**Ixodes ricinus AIR carboxylase (A0A131XVF9)**

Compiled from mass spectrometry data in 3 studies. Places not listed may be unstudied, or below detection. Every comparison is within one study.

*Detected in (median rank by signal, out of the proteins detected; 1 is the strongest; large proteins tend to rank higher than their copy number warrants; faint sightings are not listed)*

* midgut; rank 94 of 800 (3 studies, 65 to 240)

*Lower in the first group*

* 3 days of feeding vs unfed — midgut of adult female Ixodes ricinus ticks — 1.9-fold (n=3)
* 4 days after detachment vs unfed — midgut of adult female Ixodes ricinus ticks — 2.6-fold (n=3)
* 6 days after detachment vs unfed — midgut of adult female Ixodes ricinus ticks — 3.2-fold (n=3)